**Small integral membrane protein 14 (SMIM14) in Homo sapiens [Q96QK8]**

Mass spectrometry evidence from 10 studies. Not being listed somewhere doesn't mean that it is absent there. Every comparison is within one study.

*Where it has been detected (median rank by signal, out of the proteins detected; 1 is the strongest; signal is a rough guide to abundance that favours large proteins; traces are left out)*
- embryonic stem cells [rank 3800 of 7200 (1 study)]
- prostate cancer cells [rank 6500 of 9600 (1 study)]

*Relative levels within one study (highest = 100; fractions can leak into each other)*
- MCF7 cells 100, HCC70 cells 32, LCC2 cells 30, HCC1954 cells 24, down to HCC1187 cells 10
- HCC1419 cells 100, MCF7 cells 88, T47D cells 29, CAL-51 cells 19, down to HCC1143 cells 9
- COG-LL-356h cells 100, CCRF-SB cells 68, COG-LL-402h cells 65, MHH-CALL-3 cells 31, down to BE-13 cells 7

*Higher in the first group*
- human A431 epidermoid carcinoma cells | gefitinib (24 h) vs untreated, both with control siRNA | 1.5x (n=3)
- human A431 epidermoid carcinoma cells | gefitinib (48 h) vs untreated, both with control siRNA | 1.4x (n=3)
- human A431 epidermoid carcinoma cells | gefitinib (48 h) vs untreated, both with BCL6 siRNA | 1.4x (n=3)
- human HCT116 cells with auxin-inducible degron-tagged UPF1 | auxin-induced UPF1 depletion (12 h) vs DMSO | 2x (n=3)
- human HCT116 cells with auxin-inducible degron-tagged UPF1 | auxin-induced UPF1 depletion (15 h) vs DMSO | 3.4x (n=5)
- human HCT116 cells with auxin-inducible degron-tagged UPF1 | auxin-induced UPF1 depletion (18 h) vs DMSO | 3.5x (n=5)
- human HCT116 cells with auxin-inducible degron-tagged UPF1 | auxin-induced UPF1 depletion (24 h) vs DMSO | 2.2x (n=4)
- human HMC3 microglial cells | Torin2 (24 h) vs DMSO | 2.3x (n=3)
- human IMR90 lung fibroblasts | 8 uM Bortezomib (4 h) vs untreated, senescent cells | 1.9x (n=4)
- human NCI-H1944 lung adenocarcinoma cells | IFN-γ (48 h) vs no IFN-γ, both with PTP4A1 siRNA | 2.2x (n=3)
- human PANC-1 pancreatic cancer cells | RMC-7977 (24 h) vs DMSO | 1.8x (n=3)